== Protein content of senescent human DKFZ-BT66 pilocytic astrocytoma cells (1 to 283 of 5674) ==

DKFZ-BT66 cells come from a pilocytic astrocytoma carrying the KIAA1549::BRAF fusion. They proliferate only while doxycycline keeps an inducible system switched on. Once doxycycline is withdrawn, MAPK-driven oncogene-induced senescence takes over, and the cells stop dividing and begin to secrete inflammatory factors, a pattern known as the senescence-associated secretory phenotype. These untreated cells were grown without doxycycline.

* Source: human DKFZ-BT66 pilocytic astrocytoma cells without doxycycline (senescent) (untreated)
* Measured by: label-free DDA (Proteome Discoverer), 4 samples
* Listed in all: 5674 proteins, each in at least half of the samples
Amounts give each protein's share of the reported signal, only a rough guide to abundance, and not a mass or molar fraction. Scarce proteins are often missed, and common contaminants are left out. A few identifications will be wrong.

* VIM, Vimentin [P08670]; 4.4%
* ACTB, Actin, cytoplasmic 1 [P60709]; 4.3%
* GAPDH, Glyceraldehyde-3-phosphate dehydrogenase [P04406]; 1.8%
* HSP90B1, Endoplasmin [P14625]; 1.5%
* HSPA5, Endoplasmic reticulum chaperone BiP [P11021]; 1.4%
* H2BC18, Histone H2B type 2-F [Q5QNW6]; 1.2%
* PKM, Pyruvate kinase PKM [P14618]; 1%
* SOD2, Superoxide dismutase [Mn], mitochondrial [P04179]; 0.99%
* EEF1A1, Elongation factor 1-alpha 1 [P68104]; 0.92%
* P4HB, Protein disulfide-isomerase [P07237]; 0.87%
* MYH9, Myosin-9 [P35579]; 0.86%
* PDIA3, Protein disulfide-isomerase A3 [P30101]; 0.86%
* LGALS1, Galectin-1 [P09382]; 0.85%
* H2AZ2, Histone H2A.V [Q71UI9]; 0.83%
* TUBB4B, Tubulin beta-4B chain [P68371]; 0.82%
* CALR, Calreticulin [P27797]; 0.81%
* FLNA, Filamin-A [P21333]; 0.79%
* H4C1, Histone H4 [P62805]; 0.77%
* TUBA1A, Tubulin alpha-1A chain [Q71U36]; 0.77%
* PLEC, Plectin [Q15149]; 0.74%
* HSPA8, Heat shock cognate 71 kDa protein [P11142]; 0.7%
* ANXA2, Annexin A2 [P07355]; 0.65%
* LMNA, Prelamin-A/C [P02545]; 0.6%
* HSPD1, 60 kDa heat shock protein, mitochondrial [P10809]; 0.58%
* HSP90AA1, Heat shock protein HSP 90-alpha [P07900]; 0.56%
* ENO1, Alpha-enolase [P06733]; 0.55%
* ATP5F1B, ATP synthase F(1) complex subunit beta, mitochondrial [P06576]; 0.52%
* AHNAK, Neuroblast differentiation-associated protein AHNAK [Q09666]; 0.52%
* ATP5F1A, ATP synthase F(1) complex subunit alpha, mitochondrial [P25705]; 0.49%
* ANXA5, Annexin A5 [P08758]; 0.49%
* CANX, Calnexin [P27824]; 0.48%
* PPIB, Peptidyl-prolyl cis-trans isomerase B [P23284]; 0.47%
* H3C1, Histone H3.1 [P68431]; 0.47%
* TPI1, Triosephosphate isomerase [P60174]; 0.46%
* GANAB, Neutral alpha-glucosidase AB [Q14697]; 0.44%
* PRKDC, DNA-dependent protein kinase catalytic subunit [P78527]; 0.44%
* NAMPT, Nicotinamide phosphoribosyltransferase [P43490]; 0.41%
* ACTA2, Actin, aortic smooth muscle [P62736]; 0.38%
* TNC, Tenascin [P24821]; 0.38%
* ACTN1, Alpha-actinin-1 [P12814]; 0.37%
* PDIA4, Protein disulfide-isomerase A4 [P13667]; 0.37%
* FN1, Fibronectin [P02751]; 0.36%
* ALDOA, Fructose-bisphosphate aldolase A [P04075]; 0.35%
* HNRNPA1, Heterogeneous nuclear ribonucleoprotein A1 [P09651]; 0.34%
* EEF2, Elongation factor 2 [P13639]; 0.34%
* HNRNPA2B1, Heterogeneous nuclear ribonucleoproteins A2/B1 [P22626]; 0.33%
* NT5E, 5'-nucleotidase [P21589]; 0.33%
* CLTC, Clathrin heavy chain 1 [Q00610]; 0.32%
* SLC25A5, ADP/ATP translocase 2 [P05141]; 0.32%
* ATP5PD, ATP synthase peripheral stalk subunit d, mitochondrial [O75947]; 0.3%
* PLOD2, Procollagen-lysine,2-oxoglutarate 5-dioxygenase 2 [O00469]; 0.29%
* PPIA, Peptidyl-prolyl cis-trans isomerase A [P62937]; 0.29%
* TKT, Transketolase [P29401]; 0.28%
* DYNC1H1, Cytoplasmic dynein 1 heavy chain 1 [Q14204]; 0.28%
* VCP, Transitional endoplasmic reticulum ATPase [P55072]; 0.27%
* HNRNPK, Heterogeneous nuclear ribonucleoprotein K [P61978]; 0.27%
* VDAC1, Non-selective voltage-gated ion channel VDAC1 [P21796]; 0.26%
* CKAP4, Cytoskeleton-associated protein 4 [Q07065]; 0.25%
* MDH2, Malate dehydrogenase, mitochondrial [P40926]; 0.25%
* CTSB, Cathepsin B [P07858]; 0.24%
* CALU, Calumenin [O43852]; 0.24%
* PTGS2, Prostaglandin G/H synthase 2 [P35354]; 0.23%
* HSP90AB1, Heat shock protein HSP 90-beta [P08238]; 0.22%
* ITGB1, Integrin beta-1 [P05556]; 0.22%
* ANPEP, Aminopeptidase N [P15144]; 0.22%
* S100A6, Protein S100-A6 [P06703]; 0.21%
* HSPA9, Stress-70 protein, mitochondrial [P38646]; 0.21%
* PRKCSH, Glucosidase 2 subunit beta [P14314]; 0.21%
* H2AC25, Histone H2A type 3 [Q7L7L0]; 0.2%
* MSN, Moesin [P26038]; 0.2%
* ANXA1, Annexin A1 [P04083]; 0.2%
* SGTA, Small glutamine-rich tetratricopeptide repeat-containing protein alpha [O43765]; 0.2%
* YWHAZ, 14-3-3 protein zeta/delta [P63104]; 0.2%
* SERPINH1, Serpin H1 [P50454]; 0.2%
* CFL1, Cofilin-1 [P23528]; 0.19%
* RPS27A, Ubiquitin-ribosomal protein eS31 fusion protein [P62979]; 0.19%
* PGK1, Phosphoglycerate kinase 1 [P00558]; 0.19%
* ACSL4, Long-chain-fatty-acid--CoA ligase 4 [O60488]; 0.19%
* HYOU1, Hypoxia up-regulated protein 1 [Q9Y4L1]; 0.18%
* PFN1, Profilin-1 [P07737]; 0.18%
* UBA1, Ubiquitin-like modifier-activating enzyme 1 [P22314]; 0.18%
* EIF4A1, Eukaryotic initiation factor 4A-I [P60842]; 0.18%
* LDHA, L-lactate dehydrogenase A chain [P00338]; 0.18%
* TXNDC5, Thioredoxin domain-containing protein 5 [Q8NBS9]; 0.17%
* TLN1, Talin-1 [Q9Y490]; 0.17%
* FLNB, Filamin-B [O75369]; 0.17%
* HK1, Hexokinase-1 [P19367]; 0.17%
* HNRNPU, Heterogeneous nuclear ribonucleoprotein U [Q00839]; 0.17%
* NCL, Nucleolin [P19338]; 0.17%
* TUFM, Elongation factor Tu, mitochondrial [P49411]; 0.17%
* ANXA6, Annexin A6 [P08133]; 0.17%
* ACO2, Aconitate hydratase, mitochondrial [Q99798]; 0.16%
* COL12A1, Collagen alpha-1(XII) chain [Q99715]; 0.16%
* ATP2A2, Sarcoplasmic/endoplasmic reticulum calcium ATPase 2 [P16615]; 0.16%
* HDGF, Hepatoma-derived growth factor [P51858]; 0.16%
* RPN1, Dolichyl-diphosphooligosaccharide--protein glycosyltransferase subunit 1 [P04843]; 0.16%
* PRDX1, Peroxiredoxin-1 [Q06830]; 0.16%
* VDAC2, Non-selective voltage-gated ion channel VDAC2 [P45880]; 0.16%
* PSAP, Prosaposin [P07602]; 0.16%
* RPS3, Small ribosomal subunit protein uS3 [P23396]; 0.16%
* LRP1, Prolow-density lipoprotein receptor-related protein 1 [Q07954]; 0.16%
* NPM1, Nucleophosmin [P06748]; 0.16%
* TFPI2, Tissue factor pathway inhibitor 2 [P48307]; 0.15%
* SNF8, Vacuolar-sorting protein SNF8 [Q96H20]; 0.15%
* LMNB1, Lamin-B1 [P20700]; 0.15%
* EEF1G, Elongation factor 1-gamma [P26641]; 0.15%
* TPM4, Tropomyosin alpha-4 chain [P67936]; 0.15%
* PDIA6, Protein disulfide-isomerase A6 [Q15084]; 0.15%
* ATP1A1, Sodium/potassium-transporting ATPase subunit alpha-1 [P05023]; 0.15%
* HSPE1, 10 kDa heat shock protein, mitochondrial [P61604]; 0.15%
* GLUD1, Glutamate dehydrogenase 1, mitochondrial [P00367]; 0.14%
* TGFBI, Transforming growth factor-beta-induced protein ig-h3 [Q15582]; 0.14%
* TAGLN2, Transgelin-2 [P37802]; 0.14%
* RRBP1, Ribosome-binding protein 1 [Q9P2E9]; 0.14%
* CTSD, Cathepsin D [P07339]; 0.14%
* YWHAE, 14-3-3 protein epsilon [P62258]; 0.14%
* HADHA, Trifunctional enzyme subunit alpha, mitochondrial [P40939]; 0.14%
* RACK1, Small ribosomal subunit protein RACK1 [P63244]; 0.14%
* MYL6, Myosin light polypeptide 6 [P60660]; 0.13%
* HSPA1B, Heat shock 70 kDa protein 1B [P0DMV9]; 0.13%
* MVP, Major vault protein [Q14764]; 0.13%
* DHX9, ATP-dependent RNA helicase A [Q08211]; 0.13%
* HNRNPC, Heterogeneous nuclear ribonucleoproteins C1/C2 [P07910]; 0.13%
* FLNC, Filamin-C [Q14315]; 0.13%
* SFPQ, Splicing factor, proline- and glutamine-rich [P23246]; 0.13%
* HNRNPM, Heterogeneous nuclear ribonucleoprotein M [P52272]; 0.13%
* EIF4G1, Eukaryotic translation initiation factor 4 gamma 1 [Q04637]; 0.13%
* XRCC5, X-ray repair cross-complementing protein 5 [P13010]; 0.13%
* SND1, Staphylococcal nuclease domain-containing protein 1 [Q7KZF4]; 0.12%
* SPTAN1, Spectrin alpha chain, non-erythrocytic 1 [Q13813]; 0.12%
* HLA-A, HLA class I histocompatibility antigen, A alpha chain [P04439]; 0.12%
* DLST, Dihydrolipoyllysine-residue succinyltransferase component of 2-oxoglutarate dehydrogenase complex, mitochondrial [P36957]; 0.12%
* ACTN4, Alpha-actinin-4 [O43707]; 0.12%
* ACADVL, Very long-chain specific acyl-CoA dehydrogenase, mitochondrial [P49748]; 0.12%
* ILF3, Interleukin enhancer-binding factor 3 [Q12906]; 0.12%
* AHSA1, Activator of 90 kDa heat shock protein ATPase homolog 1 [O95433]; 0.12%
* PRDX3, Thioredoxin-dependent peroxide reductase, mitochondrial [P30048]; 0.12%
* RCN1, Reticulocalbin-1 [Q15293]; 0.11%
* XRCC6, X-ray repair cross-complementing protein 6 [P12956]; 0.11%
* DDX39B, Spliceosome RNA helicase DDX39B [Q13838]; 0.11%
* IQGAP1, Ras GTPase-activating-like protein IQGAP1 [P46940]; 0.11%
* HNRNPL, Heterogeneous nuclear ribonucleoprotein L [P14866]; 0.11%
* HNRNPA3, Heterogeneous nuclear ribonucleoprotein A3 [P51991]; 0.11%
* RPL4, Large ribosomal subunit protein uL4 [P36578]; 0.11%
* TMSB4X, Thymosin beta-4 [P62328]; 0.11%
* TUBB, Tubulin beta chain [P07437]; 0.11%
* RPSA, Small ribosomal subunit protein uS2 [P08865]; 0.11%
* RAN, GTP-binding nuclear protein Ran [P62826]; 0.11%
* CD44, CD44 antigen [P16070]; 0.11%
* HNRNPD, Heterogeneous nuclear ribonucleoprotein D0 [Q14103]; 0.11%
* LDHB, L-lactate dehydrogenase B chain [P07195]; 0.11%
* GSTO1, Glutathione S-transferase omega-1 [P78417]; 0.11%
* PGAM1, Phosphoglycerate mutase 1 [P18669]; 0.1%
* PTBP1, Polypyrimidine tract-binding protein 1 [P26599]; 0.1%
* FERMT1, Fermitin family homolog 1 [Q9BQL6]; 0.1%
* LMNB2, Lamin-B2 [Q03252]; 0.1%
* HNRNPH2, Heterogeneous nuclear ribonucleoprotein H2 [P55795]; 0.1%
* ATRX, Transcriptional regulator ATRX [P46100]; 0.1%
* EEF1D, Elongation factor 1-delta [P29692]; 0.1%
* UQCRC1, Cytochrome b-c1 complex subunit 1, mitochondrial [P31930]; 0.1%
* RPLP0, Large ribosomal subunit protein uL10 [P05388]; 0.099%
* DDX17, Probable ATP-dependent RNA helicase DDX17 [Q92841]; 0.099%
* UQCRC2, Cytochrome b-c1 complex subunit 2, mitochondrial [P22695]; 0.098%
* GOT2, Aspartate aminotransferase, mitochondrial [P00505]; 0.097%
* PRDX4, Peroxiredoxin-4 [Q13162]; 0.097%
* LMAN2, Vesicular integral-membrane protein VIP36 [Q12907]; 0.095%
* PHB2, Prohibitin-2 [Q99623]; 0.094%
* H2BC20P, Putative histone H2B type 2-C [Q6DN03]; 0.094%
* IDH2, Isocitrate dehydrogenase [NADP], mitochondrial [P48735]; 0.093%
* CLIC1, Chloride intracellular channel protein 1 [O00299]; 0.093%
* MATR3, Matrin-3 [P43243]; 0.093%
* UGGT1, UDP-glucose:glycoprotein glucosyltransferase 1 [Q9NYU2]; 0.092%
* GALNT7, N-acetylgalactosaminyltransferase 7 [Q86SF2]; 0.092%
* ARF1, ADP-ribosylation factor 1 [P84077]; 0.092%
* VCL, Vinculin [P18206]; 0.091%
* SLC25A3, Solute carrier family 25 member 3 [Q00325]; 0.09%
* PCBP1, Poly(rC)-binding protein 1 [Q15365]; 0.089%
* SDHA, Succinate dehydrogenase [ubiquinone] flavoprotein subunit, mitochondrial [P31040]; 0.088%
* CS, Citrate synthase, mitochondrial [O75390]; 0.088%
* WDR1, WD repeat-containing protein 1 [O75083]; 0.088%
* RNASEH2A, Ribonuclease H2 subunit A [O75792]; 0.088%
* HADHB, Trifunctional enzyme subunit beta, mitochondrial [P55084]; 0.087%
* ANP32B, Acidic leucine-rich nuclear phosphoprotein 32 family member B [Q92688]; 0.087%
* RAB1B, Ras-related protein Rab-1B [Q9H0U4]; 0.087%
* SPTBN1, Spectrin beta chain, non-erythrocytic 1 [Q01082]; 0.087%
* COPA, Coatomer subunit alpha [P53621]; 0.086%
* AP2A1, AP-2 complex subunit alpha-1 [O95782]; 0.086%
* SRRM2, Serine/arginine repetitive matrix protein 2 [Q9UQ35]; 0.086%
* PHB1, Prohibitin 1 [P35232]; 0.086%
* LRPPRC, Leucine-rich PPR motif-containing protein, mitochondrial [P42704]; 0.085%
* OGDH, 2-oxoglutarate dehydrogenase complex component E1 [Q02218]; 0.085%
* HDLBP, Vigilin [Q00341]; 0.085%
* ACLY, ATP-citrate synthase [P53396]; 0.084%
* SEC23A, Protein transport protein Sec23A [Q15436]; 0.084%
* MYL12B, Myosin regulatory light chain 12B [O14950]; 0.082%
* MAP4, Microtubule-associated protein 4 [P27816]; 0.082%
* NONO, Non-POU domain-containing octamer-binding protein [Q15233]; 0.081%
* CCT4, T-complex protein 1 subunit delta [P50991]; 0.081%
* B2M, Beta-2-microglobulin [P61769]; 0.081%
* CCT2, T-complex protein 1 subunit beta [P78371]; 0.081%
* GLG1, Golgi apparatus protein 1 [Q92896]; 0.081%
* TGM2, Protein-glutamine gamma-glutamyltransferase 2 [P21980]; 0.081%
* DPYSL2, Dihydropyrimidinase-related protein 2 [Q16555]; 0.08%
* HTRA1, Serine protease HTRA1 [Q92743]; 0.08%
* LMAN1, Protein ERGIC-53 [P49257]; 0.079%
* HLA-B, HLA class I histocompatibility antigen, B alpha chain [P01889]; 0.079%
* PRDX6, Peroxiredoxin-6 [P30041]; 0.079%
* AKR1B1, Aldo-keto reductase family 1 member B1 [P15121]; 0.079%
* HSD17B4, Peroxisomal multifunctional enzyme type 2 [P51659]; 0.079%
* CCT8, T-complex protein 1 subunit theta [P50990]; 0.078%
* PDLIM4, PDZ and LIM domain protein 4 [P50479]; 0.078%
* PARK7, Parkinson disease protein 7 [Q99497]; 0.078%
* PABPC1, Polyadenylate-binding protein 1 [P11940]; 0.077%
* NME2, Nucleoside diphosphate kinase B [P22392]; 0.077%
* IMMT, MICOS complex subunit MIC60 [Q16891]; 0.076%
* TRIM28, Transcription intermediary factor 1-beta [Q13263]; 0.076%
* HNRNPUL2, Heterogeneous nuclear ribonucleoprotein U-like protein 2 [Q1KMD3]; 0.076%
* GDF15, Growth/differentiation factor 15 [Q99988]; 0.075%
* ATP5PB, ATP synthase peripheral stalk subunit b, mitochondrial [P24539]; 0.074%
* HSD17B10, 3-hydroxyacyl-CoA dehydrogenase type-2 [Q99714]; 0.074%
* PSMD2, 26S proteasome non-ATPase regulatory subunit 2 [Q13200]; 0.073%
* UCHL1, Ubiquitin carboxyl-terminal hydrolase isozyme L1 [P09936]; 0.073%
* CCT5, T-complex protein 1 subunit epsilon [P48643]; 0.073%
* HEXB, Beta-hexosaminidase subunit beta [P07686]; 0.073%
* SYNCRIP, Heterogeneous nuclear ribonucleoprotein Q [O60506]; 0.073%
* RPN2, Dolichyl-diphosphooligosaccharide--protein glycosyltransferase subunit 2 [P04844]; 0.073%
* IGF2R, Cation-independent mannose-6-phosphate receptor [P11717]; 0.073%
* WARS1, Tryptophan--tRNA ligase, cytoplasmic [P23381]; 0.073%
* LGALS3, Galectin-3 [P17931]; 0.073%
* CYCS, Cytochrome c [P99999]; 0.073%
* GARS1, Glycine--tRNA ligase [P41250]; 0.072%
* NUCB1, Nucleobindin-1 [Q02818]; 0.072%
* CCT7, T-complex protein 1 subunit eta [Q99832]; 0.071%
* GLB1, Beta-galactosidase [P16278]; 0.071%
* GPD2, Glycerol-3-phosphate dehydrogenase, mitochondrial [P43304]; 0.071%
* TALDO1, Transaldolase [P37837]; 0.071%
* PA2G4, Proliferation-associated protein 2G4 [Q9UQ80]; 0.07%
* CCT3, T-complex protein 1 subunit gamma [P49368]; 0.069%
* PSMD5, 26S proteasome non-ATPase regulatory subunit 5 [Q16401]; 0.069%
* UGDH, UDP-glucose 6-dehydrogenase [O60701]; 0.069%
* RPS12, Small ribosomal subunit protein eS12 [P25398]; 0.069%
* HSPA4, Heat shock 70 kDa protein 4 [P34932]; 0.068%
* HSPG2, Basement membrane-specific heparan sulfate proteoglycan core protein [P98160]; 0.067%
* COX5B, Cytochrome c oxidase subunit 5B, mitochondrial [P10606]; 0.066%
* MYH10, Myosin-10 [P35580]; 0.066%
* GSTP1, Glutathione S-transferase P [P09211]; 0.065%
* VPS35, Vacuolar protein sorting-associated protein 35 [Q96QK1]; 0.065%
* STOML2, Stomatin-like protein 2, mitochondrial [Q9UJZ1]; 0.065%
* GSN, Gelsolin [P06396]; 0.065%
* EIF3A, Eukaryotic translation initiation factor 3 subunit A [Q14152]; 0.065%
* FUBP1, Far upstream element-binding protein 1 [Q96AE4]; 0.064%
* SUB1, Activated RNA polymerase II transcriptional coactivator p15 [P53999]; 0.064%
* STIP1, Stress-induced-phosphoprotein 1 [P31948]; 0.064%
* ACTG1, Actin, cytoplasmic 2 [P63261]; 0.063%
* PLOD1, Procollagen-lysine,2-oxoglutarate 5-dioxygenase 1 [Q02809]; 0.063%
* UBE2N, Ubiquitin-conjugating enzyme E2 N [P61088]; 0.063%
* PRRC1, Protein PRRC1 [Q96M27]; 0.062%
* NUMA1, Nuclear mitotic apparatus protein 1 [Q14980]; 0.061%
* CCT6A, T-complex protein 1 subunit zeta [P40227]; 0.061%
* EPRS1, Bifunctional glutamate/proline--tRNA ligase [P07814]; 0.061%
* HSPB1, Heat shock protein beta-1 [P04792]; 0.061%
* GNAI2, Guanine nucleotide-binding protein G(i) subunit alpha-2 [P04899]; 0.06%
* CAND1, Cullin-associated NEDD8-dissociated protein 1 [Q86VP6]; 0.06%
* HMGB1, High mobility group protein B1 [P09429]; 0.06%
* YWHAQ, 14-3-3 protein theta [P27348]; 0.06%
* S100A11, Protein S100-A11 [P31949]; 0.06%
* RPS3A, Small ribosomal subunit protein eS1 [P61247]; 0.06%
* CLIC4, Chloride intracellular channel protein 4 [Q9Y696]; 0.059%
* MAP1B, Microtubule-associated protein 1B [P46821]; 0.059%
* PYGL, Glycogen phosphorylase, liver form [P06737]; 0.059%
* KHSRP, Far upstream element-binding protein 2 [Q92945]; 0.059%
* PSME1, Proteasome activator complex subunit 1 [Q06323]; 0.059%
* SFXN1, Sideroflexin-1 [Q9H9B4]; 0.059%
* TCP1, T-complex protein 1 subunit alpha [P17987]; 0.058%
* DPYSL3, Dihydropyrimidinase-related protein 3 [Q14195]; 0.058%
* ILF2, Interleukin enhancer-binding factor 2 [Q12905]; 0.058%
* GDI2, Rab GDP dissociation inhibitor beta [P50395]; 0.058%
* SHMT2, Serine hydroxymethyltransferase, mitochondrial [P34897]; 0.058%
* DHX15, ATP-dependent RNA helicase DHX15 [O43143]; 0.058%
* MACROH2A1, Core histone macro-H2A.1 [O75367]; 0.058%
* RPLP2, Large ribosomal subunit protein P2 [P05387]; 0.057%
* H1-4, Histone H1.4 [P10412]; 0.057%
* SRRM1, Serine/arginine repetitive matrix protein 1 [Q8IYB3]; 0.057%

ER chaperones and protein disulfide-isomerases rank very high, consistent with the heavy secretory load of senescent cells. Mitochondrial superoxide dismutase (SOD2) and NAMPT, both linked to senescence and the secretory phenotype, appear among the most abundant proteins, and so does the ecto-5'-nucleotidase NT5E.